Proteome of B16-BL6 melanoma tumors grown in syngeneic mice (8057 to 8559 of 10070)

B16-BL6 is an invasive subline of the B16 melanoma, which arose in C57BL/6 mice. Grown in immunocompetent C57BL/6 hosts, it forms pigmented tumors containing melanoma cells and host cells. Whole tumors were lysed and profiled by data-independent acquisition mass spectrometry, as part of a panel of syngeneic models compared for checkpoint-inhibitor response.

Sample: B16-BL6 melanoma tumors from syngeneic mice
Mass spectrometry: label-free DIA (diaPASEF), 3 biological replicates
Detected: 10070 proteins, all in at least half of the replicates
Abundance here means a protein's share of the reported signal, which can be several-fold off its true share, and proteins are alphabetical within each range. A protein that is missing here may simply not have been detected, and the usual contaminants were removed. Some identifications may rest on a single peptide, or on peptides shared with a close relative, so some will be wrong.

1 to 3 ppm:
Abhd14a
Abhd3
Accs
Ace
Adcy7
Adipor2
Adnp2
Adra2a
Airim
Akap7
Ankrd10
Anxa8
Apc
Apobr
Aqp4
Arel1
Arhgap21
Arhgef37
Arid5b
Armc9
Arrb1
Arrdc1
Arv1
Atrip
B3gnt3
B4galnt1
Bad
Bbs2
Bcl2l2
Bcl6
Bcl9
Bfar
Bfsp2
Bmal1
Bmp1
Brdt
Bscl2
Btbd3
Btnl9
C1qtnf1
C9orf72
Cacna2d1
Calhm2
Camkk1
Capn6
Carmil2
Cbfa2t2
Ccl9
Ccnt2
Ccr1
Cd200r1
Cd300lg
Cda
Cdc20
Cdc42ep4
Cdc42ep5
Cdca2
Cdh11
Cdh7
Cebpb
Cenpn
Cenpp
Cenpq
Cenpx
Cep20
Cep250
Cep350
Cep76
Cerk
Cfap300
Cgn
Clca1
Cldn13
Clec16a
Clec1b
Clec2d
Clec4a
Clspn
Cluap1
Cmah
Cmip
Cnn1
Cntnap2
Col6a4
Colec12
Cpne4
Cracr2a
Cracr2b
Cript
Crispld2
Crtc3
Cstpp1
Ctdsp2
Ctnnal1
Ctnnbip1
Cxcr4
Cxxc4
Cyb5d2
Cyp1b1
Dap
Dcaf15
Dcbld1
Dcx
Ddit4
Dennd2d
Derpc
Disp1
Dlg5
Dlgap2
Dna2
Dnajc22
Dnal1
Dnmbp
Dock4
Dok7
Dolk
Dop1a
Dtl
Dtnb
Dync2i2
Dynlt1
Eef2kmt
Efcab7
Egfl7
Eml1
Epha1
Esco1
Evpl
F2r
Fads6
Fam110a
Fam111a
Fam120b
Fam135a
Fam185a
Fam193a
Fam20c
Fam222b
Fam76a
Fam83h
Fancl
Fap
Fastkd3
Fbh1
Fbxo33
Fbxo9
Fcgr4
Fes
Fgd6
Fgfr4
Fgr
Fignl1
Filip1l
Firrm
Fmn1
Fndc3c1
Foxc1
Foxp4
Fundc1
Fzd6
Ganc
Gemin7
Ginm1
Gnb1l
Gp9
Gpank1
Gpn2
Gpsm3
Gramd2b
Gria4
Grtp1
Gstm4
Gstm7
Gtpbp6
Gucy1b1
Gucy2e
Gypa
Gzmg
H2-T23
Haspin
Hck
Hcn1
Hexd
Hivep2
Hlcs
Homer1
Hpdl
Ibtk
Ice1
Ifi203
Ift81
Igfbp4
Il16
Il17ra
Il33
Ing3
Insig1
Insig2
Irf9
Itih5
Jade1
Jade2
Jpt1
Kansl1
Kcnj13
Kcnj8
Kcnn4
Kctd13
Kdm5b
Khnyn
Kif13a
Kifc3
Klc3
Klhl1
Klhl12
Klhl18
Klhl30
Kmt2b
Kmt5a
Krt20
Kyat1
Lacc1
Ldhd
Leng1
Limk2
Lipt1
Lix1l
Lmo4
Lox
Lpcat4
Lpin3
Lpxn
Lrif1
Lrrc58
Lrrk1
Lrrk2
Lsm1
Ltbp1
Ltbr
Ly6c2
Mad2l2
Malt1
Map3k3
Map4k3
Map7d2
Mapda
Mapk8ip3
Mapt
Masp1
Matcap1
Matn2
Mbip
Mc1r
Mcph1
Mdfic
Med26
Meis3
Mertk
Mettl18
Mfsd14b
Mical3
Mink1
Mknk1
Mlip
Mnd1
Mob3b
Mpnd
Msantd2
Msi1
Mst1r
Mtbp
Mtf1
Mtss1
Myh1
Myom1
Mysm1
N4bp1
N4bp3
Naa11
Naip2
Narf
Nav3
Ncoa3
Nek4
Nemp2
Nfatc2
Nfib
Nfkbia
Nlrp3
Nol4l
Nopchap1
Nostrin
Nphp4
Nr1d1
Nr2f6
Nr4a3
Nudt1
Ofd1
Ig heavy chain V region MOPC 141 (P01819)
P2rx1
P2rx6
P3h4
P4ha3
Padi4
Pam
Pamr1
Papolg
Paqr3
Paqr7
Pbx1
Pdcd1lg2
Pdcd7
Pde2a
Pde3b
Pdlim4
Per1
Pex7
Pgghg
Pgk2
Phf1
Phyhipl
Pik3ap1
Pik3r3
Pja1
Pja2
Pkn3
Plat
Plce1
Pld2
Plekha2
Plekho1
Pnpla7
Polr1h
Ppip5k1
Ppp2r3c
Prag1
Prelid3b
Prickle2
Prkcb
Prkd2
Proc
Prtn3
Ptcd1
Ptpn4
Ptprg
Uncharacterized protein C15orf39 homolog (Q3TEI4)
Uncharacterized protein C1orf50 homolog (Q5EBG8)
UPF0489 protein C5orf22 homolog (Q8BGC1)
Uncharacterized protein KIAA1755 homolog (Q8BWG4)
UPF0415 protein C7orf25 homolog (Q91WD4)
UPF0690 protein C1orf52 homolog (Q9CWU4)
Uncharacterized protein C8orf76 homolog (Q9D2X8)
UPF0669 protein C6orf120 homolog (Q9DAY5)
Rabl2
Ranbp17
Rapgef3
Rapsn
Rb1
Rbm20
Rbmy/Rbmyf9
Rbpms2
Rc3h2
Rdh10
Recql4
Retn
Rfx5
Rhou
Ripor2
Rnaseh1
Rnd3
Rnf216
Rnf5
Rnls
Robo2
Ropn1l
Rps6ka5
Rtp4
Rufy4
Runx1
Runx3
Rxra
Rxylt1
Rybp
Samd1
Sbf2
Scarf1
Scn8a
Sdc4
Sec22a
Secisbp2l
Sema7a
Senp8
Sesn3
Setd5
Sfi1
Sgo2a
Sh3bp5l
Sh3d19
Sh3tc2
Shroom4
Siah1a
Sirt7
Ska3
Slc16a10
Slc19a2
Slc29a2
Slc38a9
Slc40a1
Slc41a1
Slc44a3
Slc45a4
Slc4a8
Slc66a1
Slc6a4
Slc7a11
Slc7a8
Slc9a8
Slfn5
Snapc1
Sorcs2
Sorl1
Spdl1
Spp2
Spred1
Srek1ip1
Ssc5d
Stard13
Stard8
Stra6
Stx3
Suox
Susd2
Suv39h1
Svbp
Syk
Synj2
Synm
Sytl1
Tada1
Tada2a
Taf10
Tafazzin
Tbc1d31
Tbx2
Tceal9
Tcf12
Tcf20
Tead4
Tent2
Tesk1
Tex9
Tfdp1
Tgfb3
Thbs2
Thumpd2
Tlr4
Tlr5
Tmem175
Tmem39a
Tmem39b
Tmlhe
Tnfrsf10b
Tnfrsf1a
Tob1
Togaram1
Tp53bp2
Tpk1
Traf3ip2
Traf3ip3
Trafd1
Tram1l1
Trim14
Trim26
Trim34a
Trmt44
Trpm1
Trpm7
Tsr3
Ttc8
Txlng
Ube3d
Unkl
Usp42
Uvssa
Vav2
Vps54
Vps9d1
Vsir
Wee1
Wipf2
Wnk4
Wsb2
Xaf1
Xpa
Xrcc3
Zbtb1
Zbtb7a
Zc3h8
Zcchc4
Zfand3
Zfta
Znf143
Zscan21